== FAM134B oligomer interactome from Torin 1-treated human HEK293T cells by BiCAP pull-down (rows 1–180 of 360) ==

FAM134B (gene RETREG1) is an ER-phagy receptor that shapes ER membranes through its reticulon-homology domain. Halves of the Venus fluorescent protein were fused to FAM134B, and GFP-trap beads captured only complexes in which two FAM134B copies had reassembled Venus. Both these cells and control cells expressing the Venus halves alone were treated with Torin 1, an mTOR inhibitor that switches on autophagy.

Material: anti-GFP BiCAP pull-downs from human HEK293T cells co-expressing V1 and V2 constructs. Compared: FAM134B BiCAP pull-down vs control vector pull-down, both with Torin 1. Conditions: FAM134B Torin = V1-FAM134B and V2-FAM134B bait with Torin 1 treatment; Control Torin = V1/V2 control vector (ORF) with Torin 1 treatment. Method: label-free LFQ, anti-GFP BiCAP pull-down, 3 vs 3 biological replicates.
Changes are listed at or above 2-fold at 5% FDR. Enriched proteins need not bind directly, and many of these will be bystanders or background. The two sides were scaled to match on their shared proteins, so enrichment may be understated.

Of 2364 proteins tested, 360 were enriched.

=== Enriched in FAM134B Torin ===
Microtubule-associated protein 1 light chain 3 beta 2 (MAP1LC3B2/MAP1LC3B/MAP1LC3A): 420×, 3/3 agree; Reticulophagy regulator 1 (RETREG1): 220×, 3/3 agree; Gamma-aminobutyric acid receptor-associated protein (GABARAP): 150×, 3/3 agree; DnaJ homolog subfamily C member 11 (DNAJC11): 130×, 3/3 agree; ADP-ribosylation factor-like protein 6-interacting protein 1 (ARL6IP1): 69×, 3/3 agree; Endoplasmic reticulum transmembrane helix translocase (ATP13A1): 63×, 3/3 agree; Ceramide synthase 2 (CERS2): 44×, 3/3 agree; Surfeit locus protein 4 (SURF4): 44×, 3/3 agree; Zinc transporter 7 (SLC30A7): 39×, 3/3 agree; Anoctamin-10 (ANO10): 34×, 3/3 agree; Protein RER1 (RER1): 34×, 3/3 agree; Sigma non-opioid intracellular receptor 1 (SIGMAR1): 28×, 3/3 agree; Translocating chain-associated membrane protein 1 (TRAM1): 25×, 3/3 agree.
RAC-gamma serine/threonine-protein kinase (AKT3): 25×, 3/3 agree; Gamma-aminobutyric acid receptor-associated protein-like 2 (GABARAPL2): 24×, 3/3 agree; Sterol O-acyltransferase 1 (SOAT1): 24×, 3/3 agree; Receptor expression-enhancing protein 3 (REEP3): 23×, 3/3 agree; 3-beta-hydroxysteroid-Delta(8),Delta(7)-isomerase (EBP): 23×, 3/3 agree; Very-long-chain (3R)-3-hydroxyacyl-CoA dehydratase 3 (HACD3): 20×, 3/3 agree; Protein O-linked-mannose beta-1,4-N-acetylglucosaminyltransferase 2 (POMGNT2): 19×, 3/3 agree; Dolichyl pyrophosphate Man9GlcNAc2 alpha-1,3-glucosyltransferase (ALG6): 17×, 3/3 agree; Transmembrane 9 superfamily member 2 (TM9SF2): 16×, 3/3 agree; BRI3-binding protein (BRI3BP): 16×, 3/3 agree; Man(5)GlcNAc(2)-PP-dolichol translocation protein RFT1 (RFT1): 16×, 3/3 agree; Transmembrane protein 43 (TMEM43): 15×, 3/3 agree; Neurofibromin (NF1): 15×, 3/3 agree.
Serine palmitoyltransferase 2 (SPTLC2): 15×, 3/3 agree; Sorting and assembly machinery component 50 homolog (SAMM50): 15×, 3/3 agree; Lysocardiolipin acyltransferase 1 (LCLAT1): 14×, 3/3 agree; Acyl-CoA dehydrogenase family member 11 (ACAD11): 14×, 3/3 agree; Non-selective voltage-gated ion channel VDAC2 (VDAC2): 13×, 3/3 agree; Sarcoplasmic/endoplasmic reticulum calcium ATPase 2 (ATP2A2): 12×, 3/3 agree; Sphingolipid delta(4)-desaturase DES1 (DEGS1): 11×, 3/3 agree; UDP-N-acetylglucosamine--dolichyl-phosphate N-acetylglucosaminephosphotransferase (DPAGT1): 10×, 3/3 agree; GPI-anchor transamidase component PIGS (PIGS): 10×, 3/3 agree; MICOS complex subunit MIC25 (CHCHD6): 10×, 3/3 agree; Transmembrane 9 superfamily member 3 (TM9SF3): 9.7×, 3/3 agree; Endoplasmic reticulum membrane protein complex subunit 7 (EMC7): 9.1×, 3/3 agree; MICOS complex subunit MIC60 (IMMT): 8.9×, 3/3 agree.
Ubiquitin-ribosomal protein eS31 fusion protein (RPS27A/UBA52/UBB/…): 8.9×, 3/3 agree; Lipid scramblase CLPTM1L (CLPTM1L): 8.8×, 3/3 agree; 7-dehydrocholesterol reductase (DHCR7): 8.6×, 3/3 agree; Nucleoporin NDC1 (NDC1): 8.2×, 3/3 agree; Acyl-CoA 6-desaturase (FADS2): 8×, 3/3 agree; Lipid droplet-regulating VLDL assembly factor AUP1 (AUP1): 7.9×, 3/3 agree; Delta(24)-sterol reductase (DHCR24): 7.8×, 3/3 agree; Protein-S-isoprenylcysteine O-methyltransferase (ICMT): 7.6×, 3/3 agree; Protein THEM6 (THEM6): 7.5×, 3/3 agree; Sodium/potassium-transporting ATPase subunit alpha-1 (ATP1A1): 7.5×, 3/3 agree; Serine palmitoyltransferase 1 (SPTLC1): 7.4×, 3/3 agree; Phosphatidylserine synthase 1 (PTDSS1): 7.2×, 3/3 agree; Iron-sulfur clusters transporter ABCB7, mitochondrial (ABCB7): 7.2×, 3/3 agree.
MICOS complex subunit MIC19 (CHCHD3): 7.2×, 3/3 agree; GPI-anchor transamidase (PIGK): 7.1×, 3/3 agree; Transducin beta-like protein 2 (TBL2): 6.9×, 3/3 agree; Translocon-associated protein subunit gamma (SSR3): 6.7×, 3/3 agree; Oxysterol-binding protein-related protein 8 (OSBPL8): 6.5×, 3/3 agree; Fibronectin type-III domain-containing protein 3A (FNDC3A): 6.5×, 3/3 agree; GPI-anchor transamidase component PIGT (PIGT): 6.4×, 3/3 agree; NADH-cytochrome b5 reductase 1 (CYB5R1): 6.1×, 3/3 agree; PRA1 family protein 3 (ARL6IP5): 5.7×, 3/3 agree; Ufm1-specific protease 2 (UFSP2): 5.7×, 3/3 agree; Mediator of RNA polymerase II transcription subunit 23 (MED23): 5.7×, 3/3 agree; Non-selective voltage-gated ion channel VDAC1 (VDAC1): 5.6×, 3/3 agree; Saccharopine dehydrogenase-like oxidoreductase (SCCPDH): 5.6×, 2/2 agree.
Exocyst complex component 3 (EXOC3): 5.4×, 3/3 agree; Stearoyl-CoA desaturase (SCD): 5.4×, 3/3 agree; ER lumen protein-retaining receptor 1 (KDELR1): 5.4×, 3/3 agree; Reticulon-4 (RTN4): 5.3×, 3/3 agree; Membrane-associated progesterone receptor component 1 (PGRMC1): 5.2×, 3/3 agree; Plasma membrane calcium-transporting ATPase 1 (ATP2B1): 5.1×, 3/3 agree; ATPase family AAA domain-containing protein 3B (ATAD3B): 5.1×, 3/3 agree; Fatty acyl-CoA reductase 1 (FAR1): 5.1×, 3/3 agree; Syntaxin-5 (STX5): 5.1×, 3/3 agree; Transmembrane protein 33 (TMEM33): 5×, 3/3 agree; Delta(14)-sterol reductase LBR (LBR): 5×, 3/3 agree; Retinol dehydrogenase 11 (RDH11): 5×, 3/3 agree; Beta-1,4-glucuronyltransferase 1 (B4GAT1): 5×, 3/3 agree.
NPC intracellular cholesterol transporter 1 (NPC1): 4.9×, 3/3 agree; Very-long-chain enoyl-CoA reductase (TECR): 4.9×, 3/3 agree; Sodium/potassium-transporting ATPase subunit beta-3 (ATP1B3): 4.9×, 3/3 agree; Extended synaptotagmin-2 (ESYT2): 4.8×, 3/3 agree; Guanine nucleotide-exchange factor SEC12 (PREB): 4.8×, 3/3 agree; ER lumen protein-retaining receptor 2 (KDELR2): 4.7×, 3/3 agree; Cytochrome b-c1 complex subunit 9 (UQCR10): 4.7×, 3/3 agree; Peptidyl-prolyl cis-trans isomerase FKBP8 (FKBP8): 4.5×, 3/3 agree; Dolichyl pyrophosphate Glc1Man9GlcNAc2 alpha-1,3-glucosyltransferase (ALG8): 4.4×, 3/3 agree; Methylsterol monooxygenase 1 (MSMO1): 4.4×, 3/3 agree; Reticulon-3 (RTN3): 4.4×, 3/3 agree; Cytochrome b5 (CYB5A): 4.3×, 3/3 agree; Calcineurin B homologous protein 1 (CHP1): 4.3×, 3/3 agree.
Very-long-chain 3-oxoacyl-CoA reductase (HSD17B12): 4.2×, 3/3 agree; Translocation protein SEC63 homolog (SEC63): 4.2×, 3/3 agree; Leucine-rich repeat-containing protein 59 (LRRC59): 4.2×, 3/3 agree; ER membrane protein complex subunit 1 (EMC1): 4.2×, 3/3 agree; Secretory carrier-associated membrane protein 4 (SCAMP4): 4.2×, 3/3 agree; Prohibitin 1 (PHB1): 4.2×, 3/3 agree.

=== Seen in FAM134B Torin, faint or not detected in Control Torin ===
Forkhead-associated domain-containing protein 1 (FHAD1): 3/3 replicates; Protein cornichon homolog 4 (CNIH4): 3/3 replicates; Gamma-aminobutyric acid receptor-associated protein-like 1 (GABARAPL1): 3/3 replicates; Transmembrane protein 208 (TMEM208): 3/3 replicates; Receptor expression-enhancing protein 2 (REEP2): 3/3 replicates; Brefeldin A-inhibited guanine nucleotide-exchange protein 1 (ARFGEF1): 3/3 replicates; ATP synthase F(0) complex subunit a (MT-ATP6): 3/3 replicates; Ethanolaminephosphotransferase 1 (SELENOI): 3/3 replicates; Solute carrier family 35 member F1 (SLC35F1): 3/3 replicates; Golgi pH regulator B (GPR89B/GPR89A): 3/3 replicates; Sodium/potassium-transporting ATPase subunit beta-1 (ATP1B1): 3/3 replicates; E3 ubiquitin-protein ligase AMFR (AMFR): 3/3 replicates; Dol-P-Glc:Glc(2)Man(9)GlcNAc(2)-PP-Dol alpha-1,2-glucosyltransferase (ALG10B/ALG10): 3/3 replicates; Receptor expression-enhancing protein 4 (REEP4): 3/3 replicates; Sarcolemmal membrane-associated protein (SLMAP): 3/3 replicates; Palmitoyltransferase ZDHHC3 (ZDHHC3): 3/3 replicates; Limb region 1 protein homolog (LMBR1): 3/3 replicates; Metal cation symporter ZIP14 (SLC39A14): 3/3 replicates; Protein O-mannosyl-transferase 2 (POMT2): 3/3 replicates; Secretory carrier-associated membrane protein 2 (SCAMP2): 3/3 replicates; Galactosylgalactosylxylosylprotein 3-beta-glucuronosyltransferase 3 (B3GAT3): 3/3 replicates; Lipase maturation factor 2 (LMF2): 3/3 replicates; Phosphatidate cytidylyltransferase 2 (CDS2): 3/3 replicates; Rhomboid domain-containing protein 3 (RHBDD3): 3/3 replicates; Zinc transporter 6 (SLC30A6): 3/3 replicates.
Ceramide synthase 1 (CERS1): 3/3 replicates; Diacylglycerol O-acyltransferase 1 (DGAT1): 3/3 replicates; Gap junction alpha-1 protein (GJA1): 3/3 replicates; Protein YIPF3 (YIPF3): 3/3 replicates; Protein C-mannosyl-transferase DPY19L1 (DPY19L1): 3/3 replicates; Transmembrane protein 115 (TMEM115): 3/3 replicates; Translocating chain-associated membrane protein 2 (TRAM2): 3/3 replicates; Anion exchange protein 2 (SLC4A2): 3/3 replicates; Ceramide synthase 6 (CERS6): 3/3 replicates; Proton-coupled zinc antiporter SLC30A5 (SLC30A5): 3/3 replicates; Transmembrane protein 161B (TMEM161B): 3/3 replicates; Derlin-2 (DERL2): 3/3 replicates; Zinc transporter ZIP10 (SLC39A10): 3/3 replicates; Suppressor of tumorigenicity 7 protein (ST7): 3/3 replicates; Palmitoyltransferase ZDHHC7 (ZDHHC7): 3/3 replicates; Ceramide synthase 5 (CERS5): 3/3 replicates; Membrane-bound acylglycerophosphatidylinositol O-acyltransferase MBOAT7 (MBOAT7): 3/3 replicates; Dol-P-Man:Man(5)GlcNAc(2)-PP-Dol alpha-1,3-mannosyltransferase (ALG3): 3/3 replicates; Lathosterol oxidase (SC5D): 3/3 replicates; Vitamin K epoxide reductase complex subunit 1 (VKORC1): 3/3 replicates; Glycosaminoglycan xylosylkinase (FAM20B): 3/3 replicates; ATP synthase F(0) complex subunit f, mitochondrial (ATP5MF): 3/3 replicates; Lysophospholipase D GDPD1 (GDPD1): 3/3 replicates; Macoilin (MACO1): 3/3 replicates; NBAS subunit of NRZ tethering complex (NBAS): 3/3 replicates.
Optic atrophy 3 protein (OPA3): 3/3 replicates; GPI-anchor transamidase component PIGU (PIGU): 3/3 replicates; Glycerol-3-phosphate acyltransferase 4 (GPAT4): 3/3 replicates; Probable phospholipid-transporting ATPase IIA (ATP9A): 3/3 replicates; 2-hydroxyacyl-CoA lyase 2 (ILVBL): 3/3 replicates; Golgi SNAP receptor complex member 2 (GOSR2): 3/3 replicates; Solute carrier family 35 member E1 (SLC35E1): 3/3 replicates; Wolframin (WFS1): 3/3 replicates; Peroxisomal membrane protein PMP34 (SLC25A17): 3/3 replicates; Adhesion G protein-coupled receptor L2 (ADGRL2): 3/3 replicates; Cullin-associated NEDD8-dissociated protein 2 (CAND2): 3/3 replicates; Probable helicase senataxin (SETX): 3/3 replicates; E3 ubiquitin-protein ligase RNF114 (RNF114): 3/3 replicates; Phospholipase D2 (PLD2): 3/3 replicates; Vesicle transport through interaction with t-SNAREs homolog 1A (VTI1A): 3/3 replicates; Metalloendopeptidase OMA1, mitochondrial (OMA1): 3/3 replicates; E3 ubiquitin-protein ligase ARIH2 (ARIH2): 3/3 replicates; Intermembrane lipid transfer protein VPS13C (VPS13C): 3/3 replicates; 1-acyl-sn-glycerol-3-phosphate acyltransferase delta (AGPAT4): 3/3 replicates; Solute carrier family 35 member B1 (SLC35B1): 3/3 replicates; Acyl-CoA (8-3)-desaturase (FADS1): 3/3 replicates; TLC domain-containing protein 1 (TLCD1): 3/3 replicates; Probable N-acetyltransferase 14 (NAT14): 3/3 replicates; Transmembrane protein 192 (TMEM192): 3/3 replicates; Cytochrome c oxidase assembly factor 1 homolog (COA1): 3/3 replicates.
Ubiquinol-cytochrome c reductase complex assembly factor 4 (UQCC4): 3/3 replicates; Thiamine transporter 1 (SLC19A2): 3/3 replicates; Vitamin K epoxide reductase complex subunit 1-like protein 1 (VKORC1L1): 3/3 replicates; Vitamin K-dependent gamma-carboxylase (GGCX): 3/3 replicates; Sal-like protein 2 (SALL2): 3/3 replicates; V-type proton ATPase subunit F (ATP6V1F): 3/3 replicates; ADP-dependent glucokinase (ADPGK): 3/3 replicates; Solute carrier family 35 member F6 (SLC35F6): 3/3 replicates.

The ATG8-family proteins LC3B and GABARAP are among the most enriched partners, along with FAM134B itself and reticulon-homology proteins such as ARL6IP1, REEP2 and REEP3; RTN3 is also enriched, more modestly. The ER-resident E3 ubiquitin ligase AMFR (gp78) was detected only with FAM134B. This fits the view that the receptor clusters carry ubiquitination machinery. Because the bait was overexpressed and extracted in detergent, some of the ER membrane proteins here may co-purify through the shared membrane rather than by direct binding.